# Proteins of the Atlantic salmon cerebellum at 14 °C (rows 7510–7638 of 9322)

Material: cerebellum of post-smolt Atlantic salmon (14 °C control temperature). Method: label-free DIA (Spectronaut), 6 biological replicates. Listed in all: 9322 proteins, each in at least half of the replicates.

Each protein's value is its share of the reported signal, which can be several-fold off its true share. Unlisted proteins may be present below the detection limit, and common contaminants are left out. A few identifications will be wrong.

{"Rank": 7510, "Gene name": "slc6a1", "Protein id": "A0A1S3P8A2", "Protein name": "Transporter", "Share (ppm)": 6.1, "Found in": "6/6"}
{"Rank": 7511, "Gene name": "srd5a1", "Protein id": "A0A1S3Q0E8", "Protein name": "3-oxo-5alpha-steroid 4-dehydrogenase (NADP(+))", "Share (ppm)": 6.1, "Found in": "6/6"}
{"Rank": 7512, "Gene name": "LOC106613206", "Protein id": "A0A1S3T286", "Protein name": "Cytoplasmic dynein 2 heavy chain 1-like", "Share (ppm)": 6.1, "Found in": "4/6"}
{"Rank": 7513, "Gene name": "LOC106607849", "Protein id": "A0A1S3S8T1", "Protein name": "DnaJ homolog subfamily C member 5-like isoform X1", "Share (ppm)": 6.1, "Found in": "6/6"}
{"Rank": 7514, "Gene name": "LOC106571192", "Protein id": "A0A1S3M906", "Protein name": "Nuclear receptor-binding protein-like", "Share (ppm)": 6.1, "Found in": "6/6"}
{"Rank": 7515, "Gene name": "LOC106612577", "Protein id": "A0A1S3SYB2", "Protein name": "Huntingtin-interacting protein 1-like isoform X1", "Share (ppm)": 6.1, "Found in": "6/6"}
{"Rank": 7516, "Gene name": "LOC106561984", "Protein id": "A0A1S3KTJ5", "Protein name": "Thymidine kinase 2, mitochondrial-like", "Share (ppm)": 6.1, "Found in": "6/6"}
{"Rank": 7517, "Gene name": "LOC106591823", "Protein id": "A0A1S3QF37", "Protein name": "Acetyl-coenzyme A synthetase, cytoplasmic-like", "Share (ppm)": 6.1, "Found in": "5/6"}
{"Rank": 7518, "Gene name": "LOC106576502", "Protein id": "A0A1S3N2F0", "Protein name": "Protein FAM3C-like", "Share (ppm)": 6.1, "Found in": "6/6"}
{"Rank": 7519, "Gene name": "sil1", "Protein id": "A0A1S3SV16", "Protein name": "Nucleotide exchange factor SIL1", "Share (ppm)": 6.1, "Found in": "5/6"}
{"Rank": 7520, "Gene name": "3HAO", "Protein id": "B5XFJ9", "Protein name": "3-hydroxyanthranilate 3,4-dioxygenase", "Share (ppm)": 6.1, "Found in": "6/6"}
{"Rank": 7521, "Gene name": "LOC106613772", "Protein id": "A0A1S3T5I2", "Protein name": "Transcription factor E2-alpha-like isoform X1", "Share (ppm)": 6.1, "Found in": "6/6"}
{"Rank": 7522, "Gene name": "LOC106584850", "Protein id": "A0A1S3PE97", "Protein name": "DnaJ homolog subfamily A member 4-like", "Share (ppm)": 6.1, "Found in": "5/6"}
{"Rank": 7523, "Gene name": "LOC106589274", "Protein id": "A0A1S3Q3G4", "Protein name": "Syntaxin-4-like", "Share (ppm)": 6.1, "Found in": "6/6"}
{"Rank": 7524, "Gene name": "LOC106571085", "Protein id": "A0A1S3M7R4", "Protein name": "Signal-induced proliferation-associated 1-like protein 1 isoform X1", "Share (ppm)": 6.1, "Found in": "6/6"}
{"Rank": 7525, "Gene name": "LOC106607280", "Protein id": "A0A1S3S5D7", "Protein name": "5'-nucleotidase", "Share (ppm)": 6.1, "Found in": "6/6"}
{"Rank": 7526, "Gene name": "LOC106564779", "Protein id": "A0A1S3L6L0", "Protein name": "Apoptosis-stimulating of p53 protein 2-like isoform X1", "Share (ppm)": 6.1, "Found in": "6/6"}
{"Rank": 7527, "Gene name": "LOC106584192", "Protein id": "A0A1S3PAS3", "Protein name": "Cadherin-2-like", "Share (ppm)": 6.1, "Found in": "6/6"}
{"Rank": 7528, "Gene name": "tsen34", "Protein id": "A0A1S3NPQ6", "Protein name": "tRNA-splicing endonuclease subunit Sen34", "Share (ppm)": 6.1, "Found in": "5/6"}
{"Rank": 7529, "Gene name": "LOC106581894", "Protein id": "A0A1S3NWQ1", "Protein name": "Ras/Rap GTPase-activating protein SynGAP-like isoform X1", "Share (ppm)": 6.1, "Found in": "5/6"}
{"Rank": 7530, "Gene name": "LOC106565814", "Protein id": "A0A1S3LD16", "Protein name": "6-phosphofructo-2-kinase/fructose-2, 6-bisphosphatase 4-like isoform X2", "Share (ppm)": 6.1, "Found in": "6/6"}
{"Rank": 7531, "Gene name": "vars2", "Protein id": "A0A1S3Q2K4", "Protein name": "Valine--tRNA ligase", "Share (ppm)": 6.1, "Found in": "6/6"}
{"Rank": 7532, "Gene name": "LOC106565448", "Protein id": "A0A1S3LB53", "Protein name": "Cyclin-dependent kinase 4-like", "Share (ppm)": 6.1, "Found in": "6/6"}
{"Rank": 7533, "Gene name": "LOC106583045", "Protein id": "A0A1S3P3Z6", "Protein name": "MAP7 domain-containing protein 1-like isoform X1", "Share (ppm)": 6.1, "Found in": "6/6"}
{"Rank": 7534, "Gene name": "LOC106571446", "Protein id": "A0A1S3MAI1", "Protein name": "peptide-methionine (S)-S-oxide reductase", "Share (ppm)": 6.1, "Found in": "6/6"}
{"Rank": 7535, "Gene name": "LOC106590502", "Protein id": "A0A1S3QAP9", "Protein name": "MAP7 domain-containing protein 2-like", "Share (ppm)": 6.1, "Found in": "6/6"}
{"Rank": 7536, "Gene name": "LOC106571359", "Protein id": "A0A1S3M9G4", "Protein name": "Band 4.1-like protein 2 isoform X1", "Share (ppm)": 6.1, "Found in": "5/6"}
{"Rank": 7537, "Gene name": "LOC106564384", "Protein id": "A0A1S3L5Z7", "Protein name": "Brain-specific angiogenesis inhibitor 1-associated protein 2-like protein 2", "Share (ppm)": 6.1, "Found in": "3/6"}
{"Rank": 7538, "Gene name": "LOC106589988", "Protein id": "A0A1S3Q7M0", "Protein name": "Cofilin-2-like", "Share (ppm)": 6, "Found in": "6/6"}
{"Rank": 7539, "Gene name": "LOC106586438", "Protein id": "A0A1S3PNF6", "Protein name": "Trans-1,2-dihydrobenzene-1,2-diol dehydrogenase-like", "Share (ppm)": 6, "Found in": "4/6"}
{"Rank": 7540, "Gene name": "LOC106579454", "Protein id": "A0A1S3NI42", "Protein name": "Transferrin receptor protein 1-like isoform X1", "Share (ppm)": 6, "Found in": "5/6"}
{"Rank": 7541, "Gene name": "fam185a", "Protein id": "A0A1S3MKU9", "Protein name": "Protein FAM185A", "Share (ppm)": 6, "Found in": "6/6"}
{"Rank": 7542, "Gene name": "LOC106567639", "Protein id": "A0A1S3LQ00", "Protein name": "Zinc finger protein ZPR1-like", "Share (ppm)": 6, "Found in": "6/6"}
{"Rank": 7543, "Gene name": "LOC106596916", "Protein id": "A0A1S3QU52", "Protein name": "Rab-3A-interacting protein-like", "Share (ppm)": 6, "Found in": "4/6"}
{"Rank": 7544, "Gene name": "sgce", "Protein id": "A0A1S3M5P4", "Protein name": "Epsilon-sarcoglycan isoform X1", "Share (ppm)": 6, "Found in": "6/6"}
{"Rank": 7545, "Gene name": "LOC106573398", "Protein id": "A0A1S3ML18", "Protein name": "Complement C4-B", "Share (ppm)": 6, "Found in": "6/6"}
{"Rank": 7546, "Gene name": "slc25a35", "Protein id": "A0A1S3RHP1", "Protein name": "Solute carrier family 25 member 35", "Share (ppm)": 6, "Found in": "6/6"}
{"Rank": 7547, "Gene name": "AGK", "Protein id": "B5X0Z3", "Protein name": "Acylglycerol kinase, mitochondrial", "Share (ppm)": 6, "Found in": "6/6"}
{"Rank": 7548, "Gene name": "LOC100380629", "Protein id": "A0A1S3R4I3", "Protein name": "AP-1 complex subunit gamma", "Share (ppm)": 6, "Found in": "5/6"}
{"Rank": 7549, "Gene name": "LOC106582213", "Protein id": "A0A1S3NYT1", "Protein name": "E3 SUMO-protein ligase RanBP2-like isoform X2", "Share (ppm)": 6, "Found in": "6/6"}
{"Rank": 7550, "Gene name": "RT28", "Protein id": "B5X8B6", "Protein name": "28S ribosomal protein S28, mitochondrial", "Share (ppm)": 6, "Found in": "6/6"}
{"Rank": 7551, "Gene name": "LOC106585609", "Protein id": "A0A1S3PIR6", "Protein name": "inositol-polyphosphate 5-phosphatase", "Share (ppm)": 6, "Found in": "6/6"}
{"Rank": 7552, "Gene name": "LOC106560260", "Protein id": "A0A1S3KIN7", "Protein name": "OCIA domain-containing protein 1", "Share (ppm)": 6, "Found in": "6/6"}
{"Rank": 7553, "Gene name": "LOC106608366", "Protein id": "A0A1S3SBM9", "Protein name": "Neuroblastoma-amplified sequence-like", "Share (ppm)": 6, "Found in": "6/6"}
{"Rank": 7554, "Gene name": "LOC106570686", "Protein id": "A0A1S3M6P0", "Protein name": "SH3 domain-binding protein 5", "Share (ppm)": 6, "Found in": "6/6"}
{"Rank": 7555, "Gene name": "LOC106567797", "Protein id": "A0A1S3LQZ8", "Protein name": "Rho guanine nucleotide exchange factor 9", "Share (ppm)": 6, "Found in": "6/6"}
{"Rank": 7556, "Gene name": "gors2", "Protein id": "A0A1S3NVZ9", "Protein name": "Golgi reassembly-stacking protein 2 isoform X1", "Share (ppm)": 6, "Found in": "6/6"}
{"Rank": 7557, "Gene name": "LOC106568715", "Protein id": "A0A1S3LV92", "Protein name": "Low-density lipoprotein receptor-related protein 8-like isoform X1", "Share (ppm)": 6, "Found in": "6/6"}
{"Rank": 7558, "Gene name": "LOC106580442", "Protein id": "A0A1S3NNH4", "Protein name": "Ras association domain-containing protein 2-like isoform X1", "Share (ppm)": 6, "Found in": "6/6"}
{"Rank": 7559, "Gene name": "LOC106572005", "Protein id": "A0A1S3MDM3", "Protein name": "RING-type E3 ubiquitin transferase", "Share (ppm)": 6, "Found in": "6/6"}
{"Rank": 7560, "Gene name": "LOC106592100", "Protein id": "A0A1S3QFY0", "Protein name": "Calcium-binding mitochondrial carrier protein SCaMC-3-like", "Share (ppm)": 6, "Found in": "6/6"}
{"Rank": 7561, "Gene name": "LOC106585567", "Protein id": "A0A1S3PIE9", "Protein name": "Leucine-rich repeat LGI family member 3-like", "Share (ppm)": 6, "Found in": "5/6"}
{"Rank": 7562, "Gene name": "LOC106602767", "Protein id": "A0A1S3RFV6", "Protein name": "Protein PAT1 homolog 1-like", "Share (ppm)": 6, "Found in": "6/6"}
{"Rank": 7563, "Gene name": "LOC106586486", "Protein id": "A0A1S3PPX0", "Protein name": "60S ribosomal protein L31", "Share (ppm)": 6, "Found in": "6/6"}
{"Rank": 7564, "Gene name": "LOC106581761", "Protein id": "A0A1S3NW89", "Protein name": "Neurabin-1-like isoform X1", "Share (ppm)": 6, "Found in": "6/6"}
{"Rank": 7565, "Gene name": "LOC106598109", "Protein id": "A0A1S3R905", "Protein name": "Ferritin", "Share (ppm)": 6, "Found in": "6/6"}
{"Rank": 7566, "Gene name": "LOC106602032", "Protein id": "A0A1S3RCV1", "Protein name": "Mannose-binding protein C-like", "Share (ppm)": 6, "Found in": "6/6"}
{"Rank": 7567, "Gene name": "LOC106560732", "Protein id": "A0A1S3KLA0", "Protein name": "Membrane-associated guanylate kinase, WW and PDZ domain-containing protein 2-like isoform X1", "Share (ppm)": 6, "Found in": "6/6"}
{"Rank": 7568, "Gene name": "LOC106585041", "Protein id": "A0A1S3PF76", "Protein name": "Ras GTPase-activating-like protein IQGAP1 isoform X1", "Share (ppm)": 6, "Found in": "6/6"}
{"Rank": 7569, "Gene name": "LOC106570056", "Protein id": "A0A1S3M2K9", "Protein name": "Helicase SKI2W-like isoform X1", "Share (ppm)": 6, "Found in": "6/6"}
{"Rank": 7570, "Gene name": "LOC106581185", "Protein id": "A0A1S3NT33", "Protein name": "Dynactin subunit 3-like", "Share (ppm)": 6, "Found in": "6/6"}
{"Rank": 7571, "Gene name": "LOC106564193", "Protein id": "A0A1S3L418", "Protein name": "Calmodulin-regulated spectrin-associated protein 3-like", "Share (ppm)": 6, "Found in": "6/6"}
{"Rank": 7572, "Gene name": "LOC106607584", "Protein id": "A0A1S3S725", "Protein name": "Serine/threonine protein phosphatase 2A regulatory subunit", "Share (ppm)": 6, "Found in": "6/6"}
{"Rank": 7573, "Gene name": "ARFG3", "Protein id": "C0H9V0", "Protein name": "ADP-ribosylation factor GTPase-activating protein 3", "Share (ppm)": 6, "Found in": "6/6"}
{"Rank": 7574, "Gene name": "LOC106603396", "Protein id": "A0A1S3RL07", "Protein name": "Connector enhancer of kinase suppressor of ras 2-like isoform X1", "Share (ppm)": 6, "Found in": "6/6"}
{"Rank": 7575, "Gene name": "impad1", "Protein id": "A0A1S3LWB1", "Protein name": "Inositol monophosphatase 3", "Share (ppm)": 5.9, "Found in": "6/6"}
{"Rank": 7576, "Gene name": "LOC106567020", "Protein id": "A0A1S3LKA1", "Protein name": "non-specific serine/threonine protein kinase", "Share (ppm)": 5.9, "Found in": "6/6"}
{"Rank": 7577, "Gene name": "LOC106563234", "Protein id": "A0A1S3KZH5", "Protein name": "General transcription factor 3C polypeptide 4-like", "Share (ppm)": 5.9, "Found in": "6/6"}
{"Rank": 7578, "Gene name": "LOC106599747", "Protein id": "A0A1S3R3U5", "Protein name": "RanBP-type and C3HC4-type zinc finger-containing protein 1-like isoform X1", "Share (ppm)": 5.9, "Found in": "6/6"}
{"Rank": 7579, "Gene name": "LOC106605411", "Protein id": "A0A1S3RXF5", "Protein name": "non-specific serine/threonine protein kinase", "Share (ppm)": 5.9, "Found in": "6/6"}
{"Rank": 7580, "Gene name": "LOC106575380", "Protein id": "A0A1S3MVZ8", "Protein name": "D-2-hydroxyglutarate dehydrogenase, mitochondrial-like isoform X1", "Share (ppm)": 5.9, "Found in": "6/6"}
{"Rank": 7581, "Gene name": "LOC106605297", "Protein id": "A0A1S3RWJ3", "Protein name": "Uncharacterized protein LOC106605297", "Share (ppm)": 5.9, "Found in": "6/6"}
{"Rank": 7582, "Gene name": "ANM3", "Protein id": "B5X3Q3", "Protein name": "Arginine N-methyltransferase 3", "Share (ppm)": 5.9, "Found in": "6/6"}
{"Rank": 7583, "Gene name": "LOC106569543", "Protein id": "A0A1S3M0C4", "Protein name": "Potassium/sodium hyperpolarization-activated cyclic nucleotide-gated channel 2-like", "Share (ppm)": 5.9, "Found in": "6/6"}
{"Rank": 7584, "Gene name": "LOC106580083", "Protein id": "A0A1S3NL91", "Protein name": "Protein prune homolog 2", "Share (ppm)": 5.9, "Found in": "6/6"}
{"Rank": 7585, "Gene name": "CDC5L", "Protein id": "C0H9Z2", "Protein name": "Cell division cycle 5-like protein", "Share (ppm)": 5.9, "Found in": "6/6"}
{"Rank": 7586, "Gene name": "LOC106574616", "Protein id": "A0A1S3MSB2", "Protein name": "28S ribosomal protein S9, mitochondrial-like", "Share (ppm)": 5.9, "Found in": "6/6"}
{"Rank": 7587, "Gene name": "LOC106601275", "Protein id": "A0A1S3R902", "Protein name": "Retinol dehydrogenase 8-like", "Share (ppm)": 5.9, "Found in": "6/6"}
{"Rank": 7588, "Gene name": "LOC106605409", "Protein id": "A0A1S3RW95", "Protein name": "DnaJ homolog subfamily C member 27 isoform X1", "Share (ppm)": 5.9, "Found in": "6/6"}
{"Rank": 7589, "Gene name": "LOC106581973", "Protein id": "A0A1S3NXS1", "Protein name": "DCN1-like protein", "Share (ppm)": 5.9, "Found in": "6/6"}
{"Rank": 7590, "Gene name": "LOC106605724", "Protein id": "A0A1S3RYT3", "Protein name": "Zinc-binding protein A33-like", "Share (ppm)": 5.9, "Found in": "5/6"}
{"Rank": 7591, "Gene name": "LOC106591672", "Protein id": "A0A1S3QEJ9", "Protein name": "Probable cationic amino acid transporter", "Share (ppm)": 5.9, "Found in": "6/6"}
{"Rank": 7592, "Gene name": "depdc5", "Protein id": "A0A1S3L7Z7", "Protein name": "DEP domain-containing protein 5 isoform X1", "Share (ppm)": 5.9, "Found in": "6/6"}
{"Rank": 7593, "Gene name": "LOC106564425", "Protein id": "A0A1S3L4U5", "Protein name": "GTP-binding protein 1-like", "Share (ppm)": 5.9, "Found in": "6/6"}
{"Rank": 7594, "Gene name": "LOC106580826", "Protein id": "A0A1S3NRD5", "Protein name": "Complement C2", "Share (ppm)": 5.9, "Found in": "6/6"}
{"Rank": 7595, "Gene name": "dcc", "Protein id": "A0A1S3LTY6", "Protein name": "Netrin receptor DCC isoform X1", "Share (ppm)": 5.9, "Found in": "6/6"}
{"Rank": 7596, "Gene name": "LOC106575909", "Protein id": "A0A1S3MY12", "Protein name": "Cullin-4A-like", "Share (ppm)": 5.9, "Found in": "6/6"}
{"Rank": 7597, "Gene name": "LOC106584162", "Protein id": "A0A1S3PAB1", "Protein name": "Epoxide hydrolase 4-like", "Share (ppm)": 5.9, "Found in": "5/6"}
{"Rank": 7598, "Gene name": "LOC106585971", "Protein id": "A0A1S3PKK0", "Protein name": "Zinc finger RNA-binding protein-like isoform X1", "Share (ppm)": 5.9, "Found in": "6/6"}
{"Rank": 7599, "Gene name": "LOC106612240", "Protein id": "A0A1S3SWI2", "Protein name": "Vesicular integral-membrane protein VIP36-like isoform X1", "Share (ppm)": 5.9, "Found in": "6/6"}
{"Rank": 7600, "Gene name": "LOC106591789", "Protein id": "A0A1S3QEU8", "Protein name": "Coiled-coil domain-containing protein R3HCC1L-like isoform X1", "Share (ppm)": 5.9, "Found in": "6/6"}
{"Rank": 7601, "Gene name": "SODE", "Protein id": "B5X798", "Protein name": "Superoxide dismutase", "Share (ppm)": 5.9, "Found in": "4/6"}
{"Rank": 7602, "Gene name": "LOC106606533", "Protein id": "A0A1S3S1I4", "Protein name": "Transportin-2", "Share (ppm)": 5.9, "Found in": "6/6"}
{"Rank": 7603, "Gene name": "LOC106570188", "Protein id": "A0A1S3M462", "Protein name": "LIX1-like protein", "Share (ppm)": 5.9, "Found in": "6/6"}
{"Rank": 7604, "Gene name": "LOC106586268", "Protein id": "A0A1S3PME0", "Protein name": "UDP-glucose:glycoprotein glucosyltransferase 2-like isoform X1", "Share (ppm)": 5.9, "Found in": "6/6"}
{"Rank": 7605, "Gene name": "LOC106565595", "Protein id": "A0A1S3LC11", "Protein name": "ATP-dependent RNA helicase DQX1-like", "Share (ppm)": 5.9, "Found in": "6/6"}
{"Rank": 7606, "Gene name": "TMEDA", "Protein id": "B9EMV8", "Protein name": "Transmembrane emp24 domain-containing protein 10", "Share (ppm)": 5.9, "Found in": "6/6"}
{"Rank": 7607, "Gene name": "LOC106578508", "Protein id": "A0A1S3NBN1", "Protein name": "Lipid phosphate phosphatase-related protein type 4-like", "Share (ppm)": 5.9, "Found in": "6/6"}
{"Rank": 7608, "Gene name": "LOC106587771", "Protein id": "A0A1S3PW12", "Protein name": "Leucine-rich repeat and immunoglobulin-like domain-containing nogo receptor-interacting protein 1-B", "Share (ppm)": 5.9, "Found in": "6/6"}
{"Rank": 7609, "Gene name": "PSL1", "Protein id": "B5X3P6", "Protein name": "Signal peptide peptidase-like 2B", "Share (ppm)": 5.9, "Found in": "6/6"}
{"Rank": 7610, "Gene name": "LOC106569754", "Protein id": "A0A1S3M0V4", "Protein name": "DnaJ homolog subfamily B member 4-like", "Share (ppm)": 5.9, "Found in": "6/6"}
{"Rank": 7611, "Gene name": "LOC106575983", "Protein id": "A0A1S3MYT1", "Protein name": "ATP-binding cassette sub-family D member 2-like", "Share (ppm)": 5.9, "Found in": "4/6"}
{"Rank": 7612, "Gene name": "HYEP", "Protein id": "B5XF38", "Protein name": "Epoxide hydrolase 1", "Share (ppm)": 5.9, "Found in": "6/6"}
{"Rank": 7613, "Gene name": "LOC106566898", "Protein id": "A0A1S3LJ54", "Protein name": "E3 ubiquitin-protein ligase", "Share (ppm)": 5.9, "Found in": "6/6"}
{"Rank": 7614, "Gene name": "LOC106572416", "Protein id": "A0A1S3MGL9", "Protein name": "Polypyrimidine tract-binding protein 3-like", "Share (ppm)": 5.9, "Found in": "6/6"}
{"Rank": 7615, "Gene name": "pon2", "Protein id": "B5XFU3", "Protein name": "Paraoxonase", "Share (ppm)": 5.9, "Found in": "6/6"}
{"Rank": 7616, "Gene name": "LOC106594019", "Protein id": "A0A1S3QMA1", "Protein name": "Multidrug resistance protein 1-like", "Share (ppm)": 5.9, "Found in": "5/6"}
{"Rank": 7617, "Gene name": "ralgapa1", "Protein id": "A0A1S3RA82", "Protein name": "Ral GTPase-activating protein subunit alpha-1 isoform X1", "Share (ppm)": 5.8, "Found in": "6/6"}
{"Rank": 7618, "Gene name": "LOC106592420", "Protein id": "A0A1S3QGX8", "Protein name": "Coiled-coil and C2 domain-containing protein 1A-like", "Share (ppm)": 5.8, "Found in": "6/6"}
{"Rank": 7619, "Gene name": "rtca", "Protein id": "A0A1S3MNV3", "Protein name": "RNA 3'-terminal-phosphate cyclase (ATP)", "Share (ppm)": 5.8, "Found in": "6/6"}
{"Rank": 7620, "Gene name": "MPV17", "Protein id": "B5XDL2", "Protein name": "Mitochondrial inner membrane protein Mpv17", "Share (ppm)": 5.8, "Found in": "6/6"}
{"Rank": 7621, "Gene name": "LOC106608345", "Protein id": "A0A1S3SBK2", "Protein name": "L-threonine 3-dehydrogenase, mitochondrial-like", "Share (ppm)": 5.8, "Found in": "5/6"}
{"Rank": 7622, "Gene name": "nosip", "Protein id": "A0A1S3R7C2", "Protein name": "Nitric oxide synthase-interacting protein", "Share (ppm)": 5.8, "Found in": "6/6"}
{"Rank": 7623, "Gene name": "prss16", "Protein id": "A0A1S3SYI6", "Protein name": "Thymus-specific serine protease isoform X1", "Share (ppm)": 5.8, "Found in": "6/6"}
{"Rank": 7624, "Gene name": "pak2", "Protein id": "A0A1S3T603", "Protein name": "non-specific serine/threonine protein kinase", "Share (ppm)": 5.8, "Found in": "6/6"}
{"Rank": 7625, "Gene name": "LOC106607127", "Protein id": "A0A1S3S4D4", "Protein name": "Protein FMC1 homolog", "Share (ppm)": 5.8, "Found in": "5/6"}
{"Rank": 7626, "Gene name": "LOC106612107", "Protein id": "A0A1S3SVS9", "Protein name": "Glypican-4-like isoform X1", "Share (ppm)": 5.8, "Found in": "6/6"}
{"Rank": 7627, "Gene name": "LOC106586687", "Protein id": "A0A1S3PQ04", "Protein name": "Amyloid-beta A4 protein", "Share (ppm)": 5.8, "Found in": "6/6"}
{"Rank": 7628, "Gene name": "LOC106573989", "Protein id": "A0A1S3MP95", "Protein name": "Kinesin-like protein KIF1A", "Share (ppm)": 5.8, "Found in": "6/6"}
{"Rank": 7629, "Gene name": "prcp", "Protein id": "A0A1S3NV97", "Protein name": "Lysosomal Pro-X carboxypeptidase", "Share (ppm)": 5.8, "Found in": "6/6"}
{"Rank": 7630, "Gene name": "LOC106560533", "Protein id": "A0A1S3KJT1", "Protein name": "Myomegalin-like isoform X1", "Share (ppm)": 5.8, "Found in": "6/6"}
{"Rank": 7631, "Gene name": "LOC106588560", "Protein id": "A0A1S3PZR0", "Protein name": "Transcriptional repressor p66-beta-like isoform X1", "Share (ppm)": 5.8, "Found in": "6/6"}
{"Rank": 7632, "Gene name": "LOC106575636", "Protein id": "A0A1S3MX13", "Protein name": "Protein SCAF8-like isoform X1", "Share (ppm)": 5.8, "Found in": "6/6"}
{"Rank": 7633, "Gene name": "LOC106613910", "Protein id": "A0A1S3T6D9", "Protein name": "Probable voltage-dependent R-type calcium channel subunit alpha-1E isoform X1", "Share (ppm)": 5.8, "Found in": "6/6"}
{"Rank": 7634, "Gene name": "LOC106612892", "Protein id": "A0A1S3T089", "Protein name": "DNA-directed RNA polymerase II subunit RPB4", "Share (ppm)": 5.8, "Found in": "6/6"}
{"Rank": 7635, "Gene name": "LOC106563145", "Protein id": "A0A1S3KYU6", "Protein name": "NMDA receptor synaptonuclear signaling and neuronal migration factor-like", "Share (ppm)": 5.8, "Found in": "6/6"}
{"Rank": 7636, "Gene name": "LOC106580415", "Protein id": "A0A1S3NNZ6", "Protein name": "Synaptic vesicle glycoprotein 2C-like isoform X1", "Share (ppm)": 5.8, "Found in": "6/6"}
{"Rank": 7637, "Gene name": "SFXN4", "Protein id": "B5X1I7", "Protein name": "Sideroflexin-4", "Share (ppm)": 5.8, "Found in": "6/6"}
{"Rank": 7638, "Gene name": "LOC106601252", "Protein id": "A0A1S3R8V7", "Protein name": "Histone deacetylase", "Share (ppm)": 5.8, "Found in": "6/6"}